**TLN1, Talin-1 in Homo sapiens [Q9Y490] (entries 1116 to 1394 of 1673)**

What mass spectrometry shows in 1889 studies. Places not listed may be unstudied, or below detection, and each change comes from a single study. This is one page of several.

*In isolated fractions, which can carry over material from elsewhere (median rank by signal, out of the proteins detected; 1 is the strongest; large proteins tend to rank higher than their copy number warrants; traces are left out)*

- white matter, extracellular vesicles	rank 180 of 3500 (1 study)
- pancreatic cells, culture medium	rank 60 of 370 (1 study)
- SW1573 cells, culture medium	rank 98 of 970 (1 study)
- MDA-MB-231 cells, extracellular vesicles	rank 110 of 1200 (7 studies, 45 to 310)
- brain, sarkosyl-insoluble fraction	rank 160 of 2500 (1 study)
- amniotic epithelial cells, culture medium	rank 95 of 890 (1 study)
- HBEC34-KT cells, culture medium	rank 120 of 1400 (1 study)
- N/TERT keratinocytes, culture medium	rank 88 of 740 (1 study)
- blood plasma, depleted of abundant proteins	rank 140 of 1900 (10 studies, middle half 99 to 190)
- bone marrow mesenchymal stromal cells, culture medium	rank 140 of 1900 (1 study)
- KU812 cells, RNA-binding proteome	rank 120 of 1400 (1 study)
- liver, low-speed pellet	rank 200 of 3600 (1 study)
- breast cancer bone metastatic cells, Dact1 condensates	rank 110 of 1100 (1 study)
- skin fibroblasts, extracellular vesicles	rank 76 of 520 (1 study)
- engineered vascular tissue, ECM-enriched extract (guanidine)	rank 300 of 7800 (1 study)
- KG-1a cells, SMA-resistant membranes	rank 180 of 2700 (1 study)
- U2OS cells, mitochondrial membranes	rank 200 of 3600 (1 study)
- monocytes, cell surface	rank 78 of 500 (1 study)
- blood plasma, extracellular vesicles (Homo sapiens with Mycobacterium tuberculosis)	rank 42 of 140 (1 study)
- kidney organoids, cell surface	rank 66 of 350 (1 study)
- glomerulus, extracellular matrix-enriched fraction	rank 120 of 1100 (1 study)
- pancreatic stellate cells, cell surface	rank 150 of 1800 (1 study)
- BxPC-3 cells, extracellular vesicles	rank 220 of 3600 (2 studies, 170 to 260)
- skin, soluble ECM extract	rank 96 of 700 (1 study)
- liver, mitochondria	rank 81 of 480 (1 study)
- myoblasts, membranes	rank 200 of 3000 (1 study)
- LNCaP cells, extracellular vesicles	rank 230 of 3800 (1 study)
- H1299 cells, extracellular vesicles	rank 95 of 640 (1 study)
- retina, RIPA buffer extract	rank 260 of 4600 (1 study)
- nasal epithelial cells, mucus	rank 240 of 4000 (1 study)
- kidney tubulointerstitium, cellular fraction	rank 170 of 2000 (1 study)
- amniotic mesenchymal stem cells, culture medium	rank 120 of 970 (1 study)
- bronchial epithelial cells, mucus	rank 250 of 4000 (1 study)
- saliva, extracellular vesicles	rank 130 of 1100 (1 study)
- MCF-7 cells, extracellular vesicles	rank 180 of 2000 (3 studies, 84 to 600)
- mesenchymal stem cells, culture medium	rank 120 of 950 (1 study)
- cerebellum, extracellular matrix	rank 81 of 390 (1 study)
- glioma cells, extracellular vesicles	rank 130 of 980 (1 study)
- brain tumor, extracellular matrix	rank 76 of 340 (1 study)
- kidney machine perfusate, depleted of abundant proteins	rank 100 of 600 (1 study)
- adipocytes, culture medium	rank 170 of 1600 (1 study)
- pancreatic ductal adenocarcinoma cells, secretome	rank 240 of 3100 (1 study)
- ARPE-19 cells, extracellular vesicles	rank 180 of 1700 (1 study)
- MDA-MB-231 cells, cytosol	rank 280 of 4200 (1 study)
- hippocampus, extracellular matrix	rank 97 of 500 (1 study)
- blood, depleted of abundant proteins	rank 150 of 1100 (1 study)
- SW480 cells, extracellular vesicles	rank 180 of 1600 (2 studies, 150 to 210)
- HEK293 cells, culture medium	rank 200 of 1900 (2 studies, 160 to 230)
- MIA PaCa-2 cells, culture medium	rank 230 of 2600 (2 studies, 150 to 310)
- lung, soluble fraction	rank 220 of 2300 (1 study)
- blood serum, depleted of abundant proteins	rank 130 of 750 (2 studies, 78 to 170)
- RKO cells, culture medium	rank 220 of 2200 (1 study)
- mesenchymal stromal cells, extracellular vesicles	rank 220 of 2200 (1 study)
- HEK293 cells, cytosol	rank 220 of 2200 (2 studies, 110 to 330)
- U2OS cells, microtubule-enriched residue	rank 250 of 2800 (1 study)
- LoVo cells, extracellular vesicles	rank 210 of 2000 (1 study)
- BLaER1 cells, chromatin	rank 330 of 4800 (1 study)
- hippocampus, RIPA buffer extract	rank 310 of 4200 (1 study)
- apoptotic bodies, extracellular vesicles	rank 240 of 2200 (1 study)
- HCT116 cells, extracellular vesicles	rank 180 of 1200 (2 studies, 80 to 270)
- liver, microsomes	rank 310 of 3800 (1 study)
- H1299 cells, nuclear inclusions	rank 290 of 3300 (1 study)
- adipose-derived mesenchymal stromal cells, culture medium	rank 150 of 880 (3 studies, 140 to 210)
- blood plasma, extracellular vesicles (Homo sapiens with Leishmania infantum)	rank 90 of 300 (1 study)
- THP-1 macrophages, culture medium	rank 180 of 1200 (3 studies, 35 to 240)
- B cells, cell surface	rank 100 of 380 (1 study)
- HEK293T cells, microsomes	rank 420 of 6400 (1 study)
- glioblastoma cells, mitochondria-associated membranes	rank 450 of 7500 (1 study)
- dermal fibroblasts, culture medium	rank 200 of 1500 (2 studies, 130 to 280)
- BEAS-2B cells, nucleus	rank 320 of 3600 (1 study)
- OVCAR-8 cells, cell surface	rank 190 of 1300 (1 study)
- ARPE-19 cells, early endosomes	rank 270 of 2600 (1 study)
- LS1034 cells, culture medium	rank 400 of 5700 (1 study)
- BEAS-2B cells, cytoplasm	rank 340 of 3800 (1 study)
- IGR37 cells, insoluble secretome fraction	rank 110 of 420 (1 study)
- B cells, cell surface (Homo sapiens with Human gammaherpesvirus 4)	rank 110 of 410 (1 study)
- MDA-MB-231 cells, mitochondria	rank 250 of 2100 (1 study)
- T24 cells, extracellular matrix	rank 160 of 880 (1 study)
- 16HBE14o- cells, extracellular vesicles	rank 190 of 1200 (1 study)
- vascular smooth muscle cells, extracellular vesicles	rank 270 of 2300 (2 studies, 20 to 520)
- MDA-MB-231 cells, cell surface	rank 120 of 450 (1 study)
- monocyte-derived macrophages, culture medium	rank 170 of 930 (1 study)
- cerebral cortex, synaptoneurosomes	rank 420 of 5400 (1 study)
- HEK293 cells, mitochondria	rank 340 of 3400 (5 studies, 200 to 2000)
- HL-60 cells, nucleus	rank 210 of 1300 (1 study)
- MRC-5 cells, extracellular vesicles	rank 170 of 860 (2 studies, 90 to 260)
- AC16 cells, extracellular vesicles	rank 270 of 2000 (1 study)
- cerebral cortex, sarkosyl-insoluble fraction	rank 260 of 1800 (1 study)
- UM-UC-3 cells, extracellular matrix	rank 160 of 650 (1 study)
- K562 cells, lysosomes	rank 390 of 3700 (1 study)
- MDA-MB-231 cells, membranes	rank 420 of 4300 (1 study)
- HEK293T cells, REEP5-positive ER membrane vesicles	rank 380 of 3700 (1 study)
- LoVo cells, culture medium	rank 290 of 2100 (1 study)
- aortic valve, core matrisome extract	rank 180 of 740 (1 study)
- L363 cells, cell surface	rank 350 of 3000 (1 study)
- NCI-H358 tumoroids, extracellular matrix extract	rank 330 of 2500 (1 study)
- HEK293T cells, extracellular vesicles	rank 320 of 2300 (4 studies, 9 to 500)
- SUP-B15 cells, cell surface	rank 320 of 2300 (1 study)
- TOM-1 cells, cell surface	rank 320 of 2300 (1 study)
- HCT116 cells, culture medium	rank 330 of 2400 (2 studies, 310 to 340)
- kidney tubulointerstitium, extracellular matrix-enriched fraction	rank 260 of 1500 (1 study)
- fibroblasts, mitochondria-enriched membranes	rank 370 of 3100 (1 study)
- retinal pigment epithelium, mitochondria-enriched fraction	rank 440 of 4100 (1 study)
- SK-OV-3 cells, extracellular vesicles	rank 230 of 1200 (1 study)
- BxPC-3 cells, culture medium	rank 350 of 2600 (1 study)
- MDA-MB-231 cells, perchloric acid-soluble fraction	rank 160 of 540 (1 study)
- naive pluripotent stem cells, chromatin	rank 520 of 5600 (1 study)
- COLO 205 cells, extracellular vesicles	rank 320 of 2100 (1 study)
- Huh7 cells, nucleus	rank 460 of 4200 (1 study)
- breast fibroblasts, extracellular vesicles	rank 240 of 1100 (1 study)
- THP-1 macrophages, lipid droplets	rank 290 of 1600 (1 study)
- HCT116 cells, membranes	rank 420 of 3100 (2 studies, 200 to 640)
- endometrial tumor, extracellular vesicles	rank 230 of 900 (1 study)
- BxPC-3 cells, extracellular vesicles (Homo sapiens with Rattus norvegicus)	rank 240 of 960 (1 study)
- dermal fibroblasts, extracellular matrix	rank 290 of 1400 (1 study)
- SEM cells, cell surface	rank 380 of 2400 (1 study)
- A549 cells, culture medium	rank 420 of 2900 (2 studies, 270 to 570)
- umbilical vein endothelial cells, mitochondria (Homo sapiens with Acinetobacter baumannii)	rank 400 of 2600 (1 study)
- MCF10A cells, extracellular vesicles	rank 320 of 1500 (2 studies, 61 to 570)
- Caco-2 cells, extracellular vesicles	rank 330 of 1700 (1 study)
- lung fibroblasts, extracellular matrix	rank 240 of 850 (1 study)
- Caco-2 cells, membranes	rank 420 of 2600 (1 study)
- U2OS cells, nucleus	rank 460 of 3100 (1 study)
- HEK293 cells, extracellular vesicles	rank 230 of 770 (1 study)
- HEK293T cells, lysosomes	rank 430 of 2700 (1 study)
- angular gyrus, Sarkosyl-soluble fraction	rank 530 of 4000 (1 study)
- induced pluripotent stem cells, culture medium	rank 330 of 1600 (1 study)
- MM.1S cells, cell surface	rank 460 of 2900 (1 study)
- BV-173 cells, cell surface	rank 430 of 2500 (1 study)
- HCT116 cells, nucleus	rank 560 of 4100 (2 studies, 370 to 740)
- 1411H cells, culture medium	rank 270 of 990 (1 study)
- lung, extracellular vesicles	rank 380 of 1800 (1 study)
- HT-29 cells, extracellular vesicles	rank 420 of 2300 (1 study)
- retina, extracellular vesicles	rank 320 of 1300 (1 study)
- keratinocytes, culture medium	rank 360 of 1600 (1 study)
- T47D cells, mitochondria	rank 410 of 2100 (1 study)
- THP-1 cells, culture medium	rank 400 of 2000 (1 study)
- colorectal cancer organoids, culture medium	rank 560 of 3700 (1 study)
- Jurkat cells, SMA-resistant membranes	rank 360 of 1500 (1 study)
- foreskin fibroblasts, nucleus	rank 630 of 4500 (1 study)
- COLO 205 cells, culture medium	rank 450 of 2200 (1 study)
- ASC52telo cells, extracellular vesicles	rank 580 of 3700 (1 study)
- urine, extracellular vesicles	rank 350 of 1300 (2 studies, 240 to 460)
- HT-29 cells, culture medium	rank 450 of 2200 (1 study)
- umbilical vein endothelial cells, mitochondria	rank 520 of 2900 (1 study)
- virions (Zaire ebolavirus with Homo sapiens)	rank 560 of 3300 (1 study)
- ascites, extracellular vesicles	rank 380 of 1500 (1 study)
- PNT2 cells, membranes	rank 540 of 3000 (1 study)
- MCF-12F cells, mitochondria	rank 450 of 2100 (1 study)
- A431 cells, culture medium	rank 340 of 1100 (1 study)
- KOPN-8 cells, cell surface	rank 460 of 2100 (1 study)
- HepG2 cells, culture medium	rank 340 of 1100 (1 study)
- BEL-1 cells, cell surface	rank 490 of 2300 (1 study)
- C-33 A cells, cytoplasm	rank 490 of 2300 (1 study)
- EBV B lymphoblastoid cells, cell surface	rank 540 of 2700 (1 study)
- liver, RIPA-insoluble fraction	rank 410 of 1600 (1 study)
- rhabdomyosarcoma cells, membranes	rank 700 of 4500 (1 study)
- HEK293F cells, cytoplasm	rank 800 of 5700 (1 study)
- breast cancer cell lines, culture medium	rank 410 of 1500 (1 study)
- SU-DHL-5 cells, chromatin	rank 630 of 3400 (1 study)
- U2OS cells, mitochondria-enriched membranes	rank 680 of 3900 (1 study)
- MIA PaCa-2 cells, membranes	rank 530 of 2300 (1 study)
- skin, amyloid fibril extract	rank 480 of 1900 (1 study)
- ARH-77 cells, cell surface	rank 560 of 2500 (1 study)
- 16HBE14o- cells, microvesicles	rank 690 of 3800 (1 study)
- iPSC-derived motor neurons, synaptosomes	rank 670 of 3300 (1 study)
- AGS cells, extracellular vesicles (Homo sapiens with Helicobacter pylori)	rank 460 of 1600 (1 study)
- Caco-2 cells, culture medium	rank 530 of 2100 (2 studies, 530 to 540)
- REH cells, cell surface	rank 560 of 2300 (1 study)
- RPMI 8226 cells, cell surface	rank 610 of 2600 (2 studies, 200 to 1000)
- A549 cells, early endosomes (Homo sapiens with Influenza A virus)	rank 1000 of 7400 (1 study)
- SUIT-2 cells, culture medium	rank 530 of 1900 (1 study)
- T128 cells, cell surface	rank 650 of 2800 (1 study)
- liver, RIPA-soluble fraction	rank 620 of 2200 (1 study)
- NCCIT cells, membranes	rank 770 of 3400 (1 study)
- RS4;11 cells, cell surface	rank 690 of 2600 (1 study)
- fetal cortex cerebroids, soluble ECM fraction	rank 710 of 2800 (1 study)
- HEK293 cells, nucleoplasm	rank 820 of 3700 (2 studies, 550 to 1100)
- 16HBE14o- cells, microvesicles (Homo sapiens with Mycobacteroides abscessus)	rank 930 of 4500 (1 study)
- hippocampus, lysis buffer extract	rank 910 of 4300 (1 study)
- SK-BR-3 cells, membranes	rank 690 of 2500 (1 study)
- NB-EBC1 cells, plasma membrane	rank 1000 of 5000 (1 study)
- N/TERT keratinocytes, cell surface	rank 770 of 2800 (1 study)
- AMO-1 cells, cell surface	rank 770 of 2800 (2 studies, 550 to 990)
- KBM-7 cells, chromatin	rank 830 of 3200 (1 study)
- SW480 cells, culture medium	rank 950 of 3700 (2 studies, 370 to 1500)
- HEK293F cells, cytosol	rank 850 of 2900 (1 study)
- SH-SY5Y cells, plasma membrane	rank 1100 of 4600 (1 study)
- neuroblastoma xenograft, plasma membrane	rank 1100 of 4300 (1 study)
- A549 cells, late endosomes (Homo sapiens with Influenza A virus)	rank 1400 of 7200 (1 study)
- NBL-S cells, plasma membrane	rank 1200 of 4800 (1 study)
- NGP cells, plasma membrane	rank 1500 of 5500 (1 study)

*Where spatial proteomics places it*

- cytosol	U2OS cells, NCI-H727 cells, HEK293 cells, THP-1 cells, A549 cells
- cytoplasm	MRC-5 cells, fibroblasts

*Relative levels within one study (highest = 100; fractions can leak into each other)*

- thyroid cancer cells 100, pleura cancer cell lines 95, kidney cancer cell lines 75, haematopoietic and lymphoid cancer cell lines 62, down to upper aerodigestive tract cancer cell lines 24
- fractions of HEK293 cells: plasma membrane 100, crude membranes 19, cytosol 16, whole 12
- BT-549 cells 100, HCC70 cells 87, HCC1569 cells 80, HCC1187 cells 55, down to LCC2 cells 41
- MDA-MB-157 cells 100, HCC1143 cells 87, CAL-51 cells 81, BT-20 cells 63, down to HCC1419 cells 40
- MDA-MB-468 cells 100, MDA-MB-231 cells 90, BT-549 cells 81, HCC2157 cells 68, down to HCC1937 cells 41
- neural progenitor cells 100, induced pluripotent stem cells 29, cortical neurons 4
- hepatic stellate cells 100, Kupffer cells 96, liver sinusoidal endothelial cells 59, hepatocytes 11
- foreskin fibroblasts 100, embryoid bodies 26, induced pluripotent stem cells 21
- foreskin fibroblasts 100, embryoid bodies 38, embryonic stem cells 31
- foreskin fibroblasts 100, embryoid bodies 42, embryonic stem cells 33
- ECRF24 cells 100, A-498 cells 96, ACHN cells 85, Caki-1 cells 65, down to Caki-2 cells 45
- TOM-1 cells cell surface 100, SUP-B15 cells cell surface 93, SEM cells cell surface 82, BV-173 cells cell surface 72, down to RS4;11 cells cell surface 37
- dermis 100, subcutis 59, stratum corneum 25, epidermis 22
- UT-7 cells 100, MM1 cells 94, OCI-AML3 cells 88, OCI-AML2 cells 88, down to NB4 cells 33
- RPMI-7951 cells 100, A375 cells 92, SH-4 cells 63, G-361 cells 52, down to SK-MEL-3 cells 43
- TALL-104 cells 100, CCRF-HSB-2 cells 62, CCRF-SB cells 59, SEM cells 53, down to TANOUE cells 26
- COR-L24 cells 100, TT cells 54, SU.86.86 cells 50, KYSE-270 cells 48
- AsPC-1 cells 100, Hs 766T cells 92, MIA PaCa-2 cells 53, PL45 cells 41
- foreskin fibroblasts 100, 2102Ep cells 28, embryonic stem cells 19
- HFE cells 100, NUGC cells 42, MKN cells 31
- iPSC-derived endothelial cells 100, HUVEC 94, induced pluripotent stem cells 8
- fractions of trophectoderm stem cells: extracellular vesicles 100, whole 79, nanovesicles 22
- RPE1 cells 100, U2OS cells 56, HEK293T cells 21, HCT116 cells 20
- SNU-387 cells 100, Huh7 cells 53, PLC/PRF/5 cells 53, Hep3B cells 33, down to HLE cells 14
- BLM cells 100, NCI-H1975 cells 84, K562 cells 80, SK-MEL-2 cells 74, down to MCF7 cells 34
- PANC-1 cells 100, SW1990 cells 97, AsPC-1 cells 81, Panc 10.05 cells 63, down to MIA PaCa-2 cells 40
- GAMG cells 100, A549 cells 70, K562 cells 66, U2OS cells 65, down to MCF7 cells 13
- SNU-387 cells 100, Huh7 cells 54, PLC/PRF/5 cells 54, Hep3B cells 33, down to HLE cells 15
- NCI-H23 cells culture medium 100, NCI-H1975 cells culture medium 41, NCI-H1437 cells culture medium 37
- SK-OV-3 cells 100, KURAMOCHI cells 69, OVSAHO cells 52, ES-2 cells 44, down to A2780 cells 12
- bone marrow reticulocytes 100, reticulocytes 76, red blood cells 3
- gastric tumor stroma 100, gastric tumor tissue immune cells 34, gastric tumor tissue 20
- fractions of neural stem cells: cytosol 100, whole 80, nucleus 29
- fractions of DiFi cells: extracellular vesicles 100
- MOLM-16 cells 100, NOMO-1 cells 82, K562 cells 27
- MDA-MB-231 cells 100, BT-549 cells 80, MCF10A cells 36

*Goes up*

- MIS-C fully recovered vs MIS-C acute stage, in blood plasma of children: 2.7× (n=8)
- activated platelet-rich plasma vs platelet-poor plasma, in blood plasma fractions of elderly patients after depletion of abundant proteins: 5.5× (n=32)
- serum vs plasma, in blood serum from human donors vs blood plasma from human donors: 2.4× (n=72)
- BT-549 triple-negative breast cancer cells vs non-tumorigenic MCF-10A cells, in human BT-549 breast cancer cells vs human MCF-10A breast epithelial cells: 2.2× (n=9)
- SARS-CoV-2 infection (24 h) vs mock, in human Calu-3 cells: 1.4× (n=3)
- complicated lesion vs atheromatous plaque, in human carotid artery tissue: 11× (n=5)
- 1% blood spike-in vs no blood, in cerebrospinal fluid from human donors: 8.5× (n=4)
- subarachnoid hemorrhage vs control, in cerebrospinal fluid from human patients: 3.3× (n=4)
- colorectal cancer vs adenoma, in colorectal carcinoma tissue vs colorectal adenoma tissue: 1.5× (n=30)
- P2 + P5 peptides vs untreated, in secreted proteins in serum-free culture supernatant of primary human dermal fibroblasts: quantified only in P2+P5 peptides (n=3)
- normal human serum vs heat-inactivated human serum, in purified Chlamydia trachomatis L2 elementary bodies after incubation with human serum: 3.2× (n=3)
- hydrocortisone (2.75 µM, 48 h) vs vehicle, in human H1944 lung adenocarcinoma cells grown after hormone deprivation: 1.5× (n=3)
- gefitinib-resistant HCC827/GR vs parental HCC827, in human HCC827 lung adenocarcinoma cells: 2.4× (n=3)
- serum-free substitute vs fetal bovine serum at seeding, 2 weeks culture, in 3D spheroids of primary human hepatocytes: 1.6× (n=4)
- serum-free substitute vs fetal bovine serum at seeding, 3 weeks culture, in 3D spheroids of primary human hepatocytes: 1.5× (n=4)
- ATRA (10 µM, 72 h) vs no ATRA, wild type, in human HL-60 cells: 1.9× (n=2)
- PSTK knockout vs wild type, in human HT-1080 cells: 1.5× (n=5)
- PSTK knockout vs wild type, both treated with BSO, in human HT-1080 cells: 1.7× (n=5)
- induced hepatocytes vs iPSCs, both control, in induced hepatocytes differentiated from human iPSCs in culture vs human induced pluripotent stem cells: 3.7× (n=5)
- ATG12 knockout vs wild type, in human H9 embryonic stem cell-derived induced neurons at day 20 of differentiation: 1.3× (n=4)
- day 60 vs day 5 of maturation, cTnC D65A mutant, in human iPSC-derived cardiomyocytes: 2.7× (n=3)
- iPSC-derived endothelial cells (day 21) vs undifferentiated iPSCs, in human iPSC-derived endothelial cells vs human induced pluripotent stem cells: 9.7× (n=3)
- day 17 of differentiation vs day 0, in human induced pluripotent stem cells differentiated into keratinocytes in culture: 2× (n=5)
- day 21 of differentiation vs day 0 iPSCs, in human Ff-I01 iPSCs differentiated into hepatocyte-like cells in 2D culture: 1.4× (n=3)
- PMA vs untreated, in SNORD127-inactivated cells, in human K562 cells with SNORD127 gene inactivated: 1.6× (n=3)
- PMA vs untreated, in SNORD98-inactivated cells, in human K562 cells with SNORD98 gene inactivated: 1.6× (n=4)
- PMA vs untreated, in SNORD91A-inactivated cells, in human K562 cells with SNORD91A gene inactivated: 1.7× (n=4)
- ATP6V1E1 knockdown vs non-targeting control, in lysosomes isolated by Lyso-IP from human K562 CRISPRi cells (total lysosomal extract): 1.4× (n=3)
- polyomavirus BK nephropathy vs stable graft function control, in formalin-fixed paraffin-embedded kidney transplant biopsies from patients: 7.8× (n=5, technical repeats)
- lymphocyte-rich hepatocellular carcinoma vs adjacent normal tissue, in formalin-fixed paraffin-embedded liver tissue from patients with hepatocellular carcinoma: 1.5× (n=13)
- severe alcohol-related hepatitis vs healthy liver, in RIPA-soluble protein fraction of human liver tissue: 2× (n=11)
- alcohol-related cirrhosis vs healthy liver, in RIPA-soluble protein fraction of human liver tissue: 1.9× (n=11)
- severe alcohol-related hepatitis vs healthy liver, in RIPA-insoluble protein fraction of human liver tissue: 1.6× (n=11)
- TGF-β1 (10 days) vs untreated, in human MCF10A cells: 2× (n=2)
- NEDD4 siRNA knockdown vs control siRNA, in human MDA-MB-231 breast cancer cells: 1.7× (n=3)
- palbociclib (7 days) vs DMSO, in serum-containing medium, in human MDA-MB-231 breast cancer cells: 1.4× (n=2)
- palbociclib (7 days) vs DMSO, serum-free medium for the last 24 h, in human MDA-MB-231 breast cancer cells: 1.5× (n=3)
- palbociclib (7 days) vs DMSO, in serum-free culture medium of human MDA-MB-231 breast cancer cells: 1.4× (n=3)
- MDA-MB-231 triple-negative breast cancer cells vs non-tumorigenic MCF-10A cells, in human MDA-MB-231 breast cancer cells vs human MCF-10A breast epithelial cells: 2.8× (n=9)
- CAF-induced MDSC vs immature dendritic cells, in monocyte-derived myeloid cells from healthy human blood donors: 2.3× (n=3)
- neural progenitor cells vs pluripotent stem cells, in neural progenitor cells differentiated from human induced pluripotent stem cells vs human induced pluripotent stem cells: 3× (n=6)
- acinar cell carcinoma vs normal, in formalin-fixed paraffin-embedded pancreas tissue from people: 1.6× (n=9)
- pancreatic ductal adenocarcinoma vs normal, in formalin-fixed paraffin-embedded pancreas tissue from people: 3× (n=9)
- 48 h after enzymatic dissociation vs undissociated monolayer, in human induced pluripotent stem cell-derived retinal pigment epithelium monolayers: 1.4× (n=3)
- 2 days after wounding vs 1 day after wounding, in full-thickness skin biopsies from leg wounds of healthy older adults: 1.4× (n=14)
- semantic dementia vs non-demented controls, in laser-microdissected grey matter of temporal cortex from human post-mortem brain: 2.1× (n=22)
- PMA (24 h) vs untreated, in CAPN2 knockout cells, in human CAPN2-knockout THP-1 cells: 1.8× (n=4)
- PMA-differentiated M0 macrophages vs undifferentiated THP-1 monocytes, in PMA-differentiated human THP-1 macrophages vs human THP-1 cells: 2.6× (n=3)
- recipients 4 weeks after transplantation vs donors before transplantation, in urine of people in living kidney transplantation: 3.6× (n=23)